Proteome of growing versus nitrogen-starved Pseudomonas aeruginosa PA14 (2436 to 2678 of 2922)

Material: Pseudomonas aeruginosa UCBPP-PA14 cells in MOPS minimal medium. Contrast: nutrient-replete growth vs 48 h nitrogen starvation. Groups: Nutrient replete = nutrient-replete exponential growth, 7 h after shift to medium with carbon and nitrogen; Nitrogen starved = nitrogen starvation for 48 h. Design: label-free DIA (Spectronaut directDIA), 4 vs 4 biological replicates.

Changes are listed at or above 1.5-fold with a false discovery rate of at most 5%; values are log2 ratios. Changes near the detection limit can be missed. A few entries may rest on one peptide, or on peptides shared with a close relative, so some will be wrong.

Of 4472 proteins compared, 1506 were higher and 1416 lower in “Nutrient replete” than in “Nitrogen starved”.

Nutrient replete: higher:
- PA14_19430, Putative acyl-CoA thiolase; +0.9, 4/4 agree, q=0.0002
- prlC, Oligopeptidase A; +0.9, 4/4 agree, q=3e-06
- PA14_60780, Putative ABC transporter; +0.9, 4/4 agree, q=0.003
- hldE, Bifunctional protein HldE; +0.9, 4/4 agree, q=2e-06
- PA14_72030, Class I SAM-dependent methyltransferase; +0.9, 4/4 agree, q=0.0002
- cadA, Putative metal-transporting P-type ATPase; +0.9, 4/4 agree, q=2e-05
- PA14_41300, Uncharacterized protein; +0.9, 4/4 agree, q=0.05
- PA14_11010, DUF2218 domain-containing protein; +0.9, 4/4 agree, q=0.009
- mreB, Cell shape-determining protein MreB; +0.9, 4/4 agree, q=2e-06
- PA14_10120, Possible LysR family transcription regulator; +0.9, 4/4 agree, q=0.03
- PA14_14390, Putative ABC-type transport protein, periplasmic c; +0.9, 4/4 agree, q=3e-05
- PA14_65160, Putative membrane protein; +0.9, 4/4 agree, q=0.002
- purT, Formate-dependent phosphoribosylglycinamide formyltransferase; +0.9, 4/4 agree, q=9e-05
- PA14_29590, Putative transcriptional regulator; +0.9, 4/4 agree, q=3e-05
- ilvA1, L-threonine dehydratase; +0.9, 4/4 agree, q=1e-05
- PA14_04490, Methyltransf_21 domain-containing protein; +0.9, 4/4 agree, q=0.006
- etfB, Electron transfer flavoprotein beta-subunit; +0.9, 4/4 agree, q=3e-05
- putP, Sodium/proline symporter; +0.9, 4/4 agree, q=0.02
- PA14_51840, Probable cold-shock protein; +0.9, 4/4 agree, q=0.002
- PA14_31030, Putative cation efflux system protein; +0.9, 4/4 agree, q=0.0007
- pilP, Type 4 fimbrial biogenesis protein PilP; +0.9, 4/4 agree, q=0.002
- rnfH, Protein RnfH; +0.9, 4/4 agree, q=0.0009
- ccoO, Putative cytochrome c oxidase, cbb3-type, subunit II; +0.9, 4/4 agree, q=6e-05
- PA14_35230, Putative efflux protein; +0.9, 4/4 agree, q=0.003
- PA14_42670, Putative membrane protein; +0.9, 4/4 agree, q=3e-06
- PA14_70360, DUF4124 domain-containing protein; +0.9, 4/4 agree, q=0.0003
- PA14_07430, Peptidase M60 domain-containing protein; +0.9, 4/4 agree, q=0.007
- trmA, tRNA/tmRNA (uracil-C(5))-methyltransferase; +0.9, 4/4 agree, q=6e-05
- prmB, 50S ribosomal protein L3 glutamine methyltransferase; +0.9, 4/4 agree, q=4e-05
- tsp, Periplasmic tail-specific protease; +0.9, 4/4 agree, q=7e-05
- pilN, Type 4 fimbrial biogenesis protein PilN; +0.9, 4/4 agree, q=5e-06
- PA14_23950, Putative short-chain dehydrogenase; +0.9, 4/4 agree, q=0.03
- prmA, Ribosomal protein L11 methyltransferase; +0.9, 4/4 agree, q=0.0006
- PA14_69700, DUF484 family protein; +0.9, 4/4 agree, q=1e-05
- PA14_08460, Putative 2-nitropropane dioxygenase; +0.9, 4/4 agree, q=7e-06
- PA14_10730, AMP nucleosidase; +0.9, 4/4 agree, q=7e-05
- PA14_66150, GNAT family N-acetyltransferase; +0.9, 4/4 agree, q=0.002
- PA14_15200, Putative TRAP-type C4-dicarboxylate transport; +0.9, 4/4 agree, q=0.0002
- PA14_60550, Endopeptidase La; +0.9, 4/4 agree, q=3e-06
- ampD, Beta-lactamase expression regulator; +0.9, 4/4 agree, q=0.0008
- fabI, Enoyl-[acyl-carrier-protein] reductase; +0.9, 4/4 agree, q=2e-05
- PA14_16140, DUF2170 family protein; +0.9, 4/4 agree, q=0.0008
- PA14_66090, Putative toluene tolerance protein; +0.9, 4/4 agree, q=2e-05
- PA14_62430, SecDF P1 head subdomain domain-containing protein; +0.9, 4/4 agree, q=0.0006
- PA14_27910, Putative thioesterase; +0.9, 4/4 agree, q=0.002
- PA14_70550, Putative epimerase; +0.9, 4/4 agree, q=4e-05
- pdxB, Erythronate-4-phosphate dehydrogenase; +0.9, 4/4 agree, q=8e-06
- purM, Phosphoribosylformylglycinamidine cyclo-ligase; +0.9, 4/4 agree, q=5e-06
- ung, Uracil-DNA glycosylase; +0.9, 4/4 agree, q=0.0002
- truD, tRNA pseudouridine synthase D; +0.9, 4/4 agree, q=0.0003
- PA14_04050, Putative proline hydroxylase; +0.8, 4/4 agree, q=0.03
- PA14_01440, 2-hydroxychromene-2-carboxylate isomerase; +0.8, 4/4 agree, q=0.0007
- folD, Bifunctional protein FolD; +0.8, 4/4 agree, q=2e-05
- ppiC1, Peptidyl-prolyl cis-trans isomerase C1; +0.8, 4/4 agree, q=0.0008
- PA14_26650, Putative short-chain dehydrogenase; +0.8, 4/4 agree, q=0.0003
- apbE, FAD:protein FMN transferase; +0.8, 4/4 agree, q=8e-05
- ksgA, Ribosomal RNA small subunit methyltransferase A; +0.8, 4/4 agree, q=1e-05
- tuf1, Elongation factor Tu; +0.8, 4/4 agree, q=4e-06
- hpcD, 5-carboxymethyl-2-hydroxymuconate isomerase; +0.8, 4/4 agree, q=0.02
- PA14_45700, TPM_phosphatase domain-containing protein; +0.8, 4/4 agree, q=0.02
- pth, Peptidyl-tRNA hydrolase; +0.8, 4/4 agree, q=0.0001
- PA14_24230, Metallophos domain-containing protein; +0.8, 4/4 agree, q=0.0005
- PA14_65090, GGDEF domain-containing protein; +0.8, 4/4 agree, q=0.006
- pilZ, Type 4 fimbrial biogenesis protein PilZ; +0.8, 4/4 agree, q=0.004
- PA14_26670, Putative biotin carboxylase/biotin carboxyl carrier protein; +0.8, 4/4 agree, q=3e-05
- PA14_64640, Putative transcriptional regulator, TetR family; +0.8, 4/4 agree, q=4e-05
- pctC, Chemotactic transducer PctC; +0.8, 4/4 agree, q=3e-05
- creB, Two-component response regulator CreB; +0.8, 4/4 agree, q=0.0004
- mrcB, Penicillin-binding protein 1B; +0.8, 4/4 agree, q=3e-05
- cumB, tRNA-specific adenosine deaminase; +0.8, 4/4 agree, q=0.0004
- ribB, 3,4-dihydroxy-2-butanone 4-phosphate synthase; +0.8, 4/4 agree, q=6e-05
- PA14_00530, Lipoprotein; +0.8, 4/4 agree, q=0.04
- PA14_02450, Putative NAD(P) transhydrogenase, subunit alpha part 1; +0.8, 4/4 agree, q=9e-05
- PA14_53530, Metal-dependent hydrolase; +0.8, 4/4 agree, q=0.04
- aguB, N-carbamoylputrescine amidohydrolase; +0.8, 4/4 agree, q=0.006
- PA14_51280, Glycine cleavage system transcriptional repressor; +0.8, 4/4 agree, q=0.0002
- PA14_00770, Putative phosphatase; +0.8, 4/4 agree, q=0.0004
- xcpU, General secretion pathway protein H; +0.8, 4/4 agree, q=0.005
- pheS, Phenylalanine--tRNA ligase alpha subunit; +0.8, 4/4 agree, q=7e-06
- PA14_15600, T5orf172 domain-containing protein; +0.8, 4/4 agree, q=6e-05
- PA14_67030, Putative amino acid ABC transporter, ATP-binding protein; +0.8, 4/4 agree, q=0.001
- argS, Arginine--tRNA ligase; +0.8, 4/4 agree, q=6e-06
- nagF, Phosphoenolpyruvate--protein phosphotransferase; +0.8, 4/4 agree, q=4e-05
- PA14_43670, Histidine kinase; +0.8, 4/4 agree, q=0.0002
- PA14_40710, DUF1883 domain-containing protein; +0.8, 4/4 agree, q=0.001
- cumA, Putative multicopper oxidase; +0.8, 4/4 agree, q=8e-05
- hisS, Histidine--tRNA ligase; +0.8, 4/4 agree, q=0.0002
- rpoD, RNA polymerase sigma factor RpoD; +0.8, 4/4 agree, q=4e-05
- PA14_66170, Putative carbamoyltransferase; +0.8, 4/4 agree, q=0.0003
- braG, High-affinity branched-chain amino acid transport ATP-binding protein; +0.8, 4/4 agree, q=2e-05
- serS, Serine--tRNA ligase; +0.8, 4/4 agree, q=0.0001
- sucB, Dihydrolipoyllysine-residue succinyltransferase component of 2-oxoglutarate dehydrogenase complex; +0.8, 4/4 agree, q=0.001
- dnaJ, Chaperone protein DnaJ; +0.8, 4/4 agree, q=7e-05
- PA14_06640, Putative acyl-CoA dehydrogenase; +0.8, 4/4 agree, q=0.0003
- braF, Branched-chain amino acid transport protein BraF; +0.8, 4/4 agree, q=4e-05
- clpP, ATP-dependent Clp protease proteolytic subunit; +0.8, 4/4 agree, q=9e-06
- moeA2, Molybdopterin molybdenumtransferase; +0.8, 4/4 agree, q=2e-05
- PA14_60110, dUTPase domain-containing protein; +0.8, 4/4 agree, q=0.0009
- PA14_69250, Putative membrane-associated protein; +0.8, 3/3 agree, q=0.04
- argC, N-acetyl-gamma-glutamyl-phosphate reductase; +0.8, 4/4 agree, q=0.0003
- PA14_67020, Uncharacterized protein; +0.8, 4/4 agree, q=0.004
- mtnC, Enolase-phosphatase E1; +0.8, 4/4 agree, q=2e-05
- dapD, 2,3,4,5-tetrahydropyridine-2,6-dicarboxylate N-succinyltransferase; +0.8, 4/4 agree, q=4e-05
- rho, Transcription termination factor Rho; +0.8, 4/4 agree, q=6e-05
- mnmE, tRNA modification GTPase MnmE; +0.8, 4/4 agree, q=0.0003
- PA14_16800, Putative efflux transmembrane protein; +0.8, 4/4 agree, q=0.02
- PA14_64050, Putative two-component response regulator; +0.8, 4/4 agree, q=0.001
- benE, Putative benzoate transporter; +0.8, 4/4 agree, q=0.02
- purL, Phosphoribosylformylglycinamidine synthase; +0.8, 4/4 agree, q=3e-06
- glnE, Bifunctional glutamine synthetase adenylyltransferase/adenylyl-removing enzyme; +0.8, 4/4 agree, q=0.02
- PA14_13150, Putative transcriptional regulator; +0.8, 4/4 agree, q=0.01
- ureD, Urease accessory protein UreD; +0.8, 4/4 agree, q=0.03
- PA14_46020, tRNA-uridine aminocarboxypropyltransferase; +0.8, 4/4 agree, q=0.01
- PA14_31780, Putative transcriptional regulator, LysR family; +0.8, 4/4 agree, q=0.01
- PA14_16160, DUF1449 family protein; +0.8, 4/4 agree, q=0.004
- fabH-2, Putative 3-oxoacyl-(Acyl-carrier-protein) synthase III; +0.7, 4/4 agree, q=2e-05
- secD, Protein translocase subunit SecD; +0.7, 4/4 agree, q=1e-05
- mnmC, tRNA 5-methylaminomethyl-2-thiouridine biosynthesis bifunctional protein MnmC; +0.7, 4/4 agree, q=0.0002
- PA14_56360, RHH_4 domain-containing protein; +0.7, 4/4 agree, q=0.02
- PA14_53260, PALP domain-containing protein; +0.7, 4/4 agree, q=0.007
- purU1, Formyltetrahydrofolate deformylase; +0.7, 4/4 agree, q=1e-05

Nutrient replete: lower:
- envZ, Histidine kinase; -0.9, 4/4 agree, q=0.0001
- PA14_49070, CoA transferase; -0.9, 4/4 agree, q=0.0001
- PA14_72520, ribonucleoside-diphosphate reductase; -0.9, 4/4 agree, q=0.0001
- PA14_32970, Probable transcriptional regulator; -0.9, 4/4 agree, q=0.05
- ubiJ, Ubiquinone biosynthesis accessory factor UbiJ; -0.9, 4/4 agree, q=2e-05
- gabD, Succinate-semialdehyde dehydrogenase, NADP-dependent activity; -0.9, 4/4 agree, q=4e-06
- PA14_56790, Putative GGDEF domain/EAL domain protein; -0.9, 4/4 agree, q=2e-05
- PA14_38040, Putative transcriptional regulator, AraC family; -0.9, 4/4 agree, q=0.02
- ctpL, Putative chemotaxis transducer; -0.9, 4/4 agree, q=8e-05
- PA14_43200, Putative sulfate transporter; -0.9, 4/4 agree, q=0.01
- PA14_26550, Putative lipoprotein; -0.9, 4/4 agree, q=0.0007
- PA14_48780, Putative O-methyltransferase; -0.9, 4/4 agree, q=6e-05
- PA14_38290, Helix-turn-helix domain-containing protein; -0.9, 4/4 agree, q=0.001
- wspR, Probable two-component response regulator; -0.9, 4/4 agree, q=0.001
- PA14_40220, Putative hydrolase; -0.9, 4/4 agree, q=0.04
- PA14_00690, Putative metallo-beta-lactamase; -0.9, 4/4 agree, q=0.0005
- PA14_34490, Putative acyl-CoA dehydrogenase; -0.9, 4/4 agree, q=0.006
- cheA, Histidine kinase; -0.9, 4/4 agree, q=5e-05
- PA14_54180, TonB-dependent receptor; -0.9, 4/4 agree, q=0.02
- PA14_53200, DUF2059 domain-containing protein; -0.9, 4/4 agree, q=0.002
- phoR, Phosphate regulon sensor protein PhoR; -0.9, 4/4 agree, q=0.002
- PA14_40470, Trk system potassium uptake protein; -0.9, 4/4 agree, q=0.005
- PA14_46290, Putative transcriptional regulator, TetR family; -0.9, 4/4 agree, q=7e-05
- fliY, Putative binding protein component of ABC transporter; -0.9, 4/4 agree, q=0.0004
- PA14_23050, Putative glucose-6-phosphate 1-epimerase; -0.9, 4/4 agree, q=3e-05
- PA14_16890, Putative auxiliary component of ABC transporter; -0.9, 4/4 agree, q=0.001
- PA14_27530, Putative transcriptional regulator, MarR family; -0.9, 4/4 agree, q=0.03
- flgB, Flagellar basal body rod protein FlgB; -0.9, 4/4 agree, q=0.01
- kinB, Histidine kinase; -0.9, 4/4 agree, q=9e-05
- PA14_72890, Putative transcriptional regulator; -0.9, 4/4 agree, q=0.001
- ssuA, Putative periplasmic aliphatic sulfonate-binding protein; -0.9, 4/4 agree, q=0.001
- tpx, Thiol peroxidase; -0.9, 4/4 agree, q=1e-05
- fruR, Catabolite repressor/activator; -0.9, 4/4 agree, q=1e-05
- pcaQ, Transcriptional regulator PcaQ; -0.9, 4/4 agree, q=0.0002
- PA14_02030, Putative transcriptional regulator, AraC family; -0.9, 4/4 agree, q=0.0006
- wspD, CheW domain protein; -0.9, 4/4 agree, q=0.0004
- hfq, RNA-binding protein Hfq; -0.8, 4/4 agree, q=0.02
- PA14_24330, Putative export protein; -0.8, 4/4 agree, q=1e-05
- PA14_23670, Bleomycin resistance protein; -0.8, 4/4 agree, q=2e-05
- PA14_16340, Multidrug ABC transporter ATPase; -0.8, 4/4 agree, q=0.002
- PA14_37510, Methyltransf_25 domain-containing protein; -0.8, 4/4 agree, q=0.004
- gltL, Putative ATP-binding component of ABC transporter; -0.8, 4/4 agree, q=0.002
- sbcC, Putative exonuclease; -0.8, 4/4 agree, q=4e-05
- PA14_66020, Metal ABC transporter ATPase; -0.8, 4/4 agree, q=0.0001
- PA14_24400, Putative von Willebrand factor type A domain; -0.8, 4/4 agree, q=0.0004
- nuoI, NADH-quinone oxidoreductase subunit I; -0.8, 4/4 agree, q=5e-05
- PA14_13010, Methionine ABC transporter substrate-binding protein; -0.8, 4/4 agree, q=0.0009
- PA14_31640, Putative ring-cleaving dioxygenase; -0.8, 4/4 agree, q=0.03
- PA14_34820, Putative regulatory protein; -0.8, 4/4 agree, q=0.002
- PA14_61870, Dipeptidase; -0.8, 4/4 agree, q=0.0006
- PA14_24310, Putative BNR/Asp-box repeat protein; -0.8, 4/4 agree, q=0.008
- PA14_46980, Histidine kinase; -0.8, 4/4 agree, q=7e-05
- rbsC, Ribose ABC transporter, permease protein; -0.8, 4/4 agree, q=0.002
- panE, 2-dehydropantoate 2-reductase; -0.8, 4/4 agree, q=3e-05
- PA14_50760, Putative glycerate kinase; -0.8, 4/4 agree, q=0.01
- gapA, Glyceraldehyde-3-phosphate dehydrogenase; -0.8, 4/4 agree, q=0.0003
- PA14_24620, Uncharacterized protein; -0.8, 4/4 agree, q=2e-05
- PA14_58070, Putative tldD protein; -0.8, 4/4 agree, q=2e-06
- PA14_21020, Putative non-ribosomal peptide synthetase; -0.8, 4/4 agree, q=0.004
- PA14_01980, Putative transcriptional regulator, LysR family; -0.8, 4/4 agree, q=9e-05
- fadA, 3-ketoacyl-CoA thiolase; -0.8, 4/4 agree, q=0.0006
- cueR, Putative transcriptional regulator; -0.8, 4/4 agree, q=0.0006
- vanR, Putative transcriptional regulator; -0.8, 4/4 agree, q=0.0003
- znuA, High-affinity zinc uptake system protein ZnuA; -0.8, 4/4 agree, q=3e-05
- argE, Acetylornithine deacetylase; -0.8, 4/4 agree, q=0.0002
- PA14_27000, Putative methyl-accepting chemotaxis protein; -0.8, 4/4 agree, q=6e-06
- PA14_31580, Putative acyl-CoA dehydrogenase; -0.8, 4/4 agree, q=0.0005
- PA14_24420, DUF58 domain-containing protein; -0.8, 4/4 agree, q=0.0001
- PA14_24390, Putative TPR domain protein; -0.8, 4/4 agree, q=0.001
- PA14_48420, Putative transcriptional regulator; -0.8, 4/4 agree, q=3e-05
- PA14_56600, ACP phosphodiesterase; -0.8, 4/4 agree, q=0.0008
- PA14_00670, DUF1993 domain-containing protein; -0.8, 4/4 agree, q=0.0002
- PA14_50040, Probable transcriptional regulator; -0.8, 4/4 agree, q=0.005
- PA14_54130, Probable transcriptional regulator; -0.8, 4/4 agree, q=0.006
- def, Peptide deformylase; -0.8, 4/4 agree, q=2e-05
- pcaC, Gamma-carboxymuconolactone decarboxylase; -0.8, 4/4 agree, q=0.03
- gnyH, Putative enoyl-CoA hydratase; -0.8, 4/4 agree, q=6e-06
- PA14_04020, DUF6436 domain-containing protein; -0.8, 4/4 agree, q=0.04
- PA14_21290, Putative membrane fusion protein; -0.8, 4/4 agree, q=8e-05
- PA14_59130, TIGR03761 family integrating conjugative element protein; -0.8, 4/4 agree, q=6e-05
- hemB, Delta-aminolevulinic acid dehydratase; -0.8, 4/4 agree, q=0.0002
- PA14_13110, Probable medium-chain acyl-CoA ligase; -0.8, 4/4 agree, q=0.0002
- sbcD, Nuclease SbcCD subunit D; -0.8, 4/4 agree, q=5e-05
- PA14_40440, Putative transcriptional regulator, LysR family; -0.8, 4/4 agree, q=2e-05
- lppL, Lipopeptide LppL; -0.8, 4/4 agree, q=0.002
- ttg2D, Putative toluene tolerance protein; -0.8, 4/4 agree, q=0.0003
- PA14_15770, NGG1p interacting factor NIF3; -0.8, 4/4 agree, q=6e-05
- pepA, Probable cytosol aminopeptidase; -0.8, 4/4 agree, q=5e-05
- colR, Putative DNA-binding response regulator ColR; -0.8, 4/4 agree, q=0.003
- PA14_57080, Putative methyltransferase; -0.8, 4/4 agree, q=0.001
- icd, Isocitrate dehydrogenase [NADP]; -0.8, 4/4 agree, q=0.0004
- ndh, NADH dehydrogenase; -0.8, 4/4 agree, q=8e-05
- PA14_43710, Putative methyl-accepting chemotaxis transducer; -0.8, 4/4 agree, q=0.0006
- PA14_48320, Thioredoxin family protein; -0.8, 4/4 agree, q=0.007
- PA14_29410, Putative serine/threonine dehydratase; -0.8, 4/4 agree, q=0.0009
- cinA, Putative competence-damaged protein; -0.8, 4/4 agree, q=4e-05
- wspF, Protein-glutamate methylesterase/protein-glutamine glutaminase; -0.8, 4/4 agree, q=0.001
- PA14_12690, Possible glyoxalase; -0.8, 4/4 agree, q=0.03
- rbsA, Ribose ABC transporter, ATP-binding protein; -0.8, 4/4 agree, q=5e-05
- PA14_42060, Putative transcriptional regulator; -0.8, 4/4 agree, q=0.005
- pmrB, Histidine kinase; -0.8, 4/4 agree, q=0.001
- eutB, Ethanolamine ammonia-lyase large subunit, EutB; -0.8, 4/4 agree, q=0.0002
- PA14_44260, Putative oxidoreductase; -0.8, 4/4 agree, q=0.0005
- PA14_14000, Transcriptional regulator; -0.8, 4/4 agree, q=0.0004
- yjeF, Bifunctional NAD(P)H-hydrate repair enzyme; -0.8, 4/4 agree, q=2e-05
- PA14_61390, Putative lipoprotein; -0.8, 4/4 agree, q=0.0006
- PA14_26880, Putative transcriptional regulator, LysR family; -0.8, 4/4 agree, q=0.007
- moxR, Putative MoxR-like ATPase; -0.8, 4/4 agree, q=0.007
- PA14_05160, Pyridoxal phosphate homeostasis protein; -0.8, 4/4 agree, q=0.0001
- PA14_46340, Lipoprotein; -0.8, 4/4 agree, q=0.004
- PA14_29800, Putative chemotaxis transducer; -0.8, 4/4 agree, q=0.0003
- PA14_04290, Putative integral membrane protein; -0.8, 4/4 agree, q=0.0001
- yeaM, Putative transcriptional regulator araC family; -0.8, 4/4 agree, q=0.01
- PA14_09550, Putative 3-carboxymuconate cyclase; -0.8, 4/4 agree, q=0.005
- PA14_01830, Adenine deaminase; -0.8, 4/4 agree, q=0.0001
- nrdR, Transcriptional repressor NrdR; -0.8, 4/4 agree, q=8e-05
- PA14_71170, Putative transcriptional regulator, AraC family; -0.8, 4/4 agree, q=0.03
- lsfA, Alkyl hydroperoxide reductase C; -0.8, 4/4 agree, q=9e-05
- estA, Esterase EstA; -0.8, 4/4 agree, q=0.0004
- yjgR, AAA domain-containing protein; -0.8, 4/4 agree, q=0.0001
- cheY, Two-component response regulator CheY; -0.8, 4/4 agree, q=1e-05
- gltK, Putative permease of ABC transporter; -0.7, 4/4 agree, q=0.005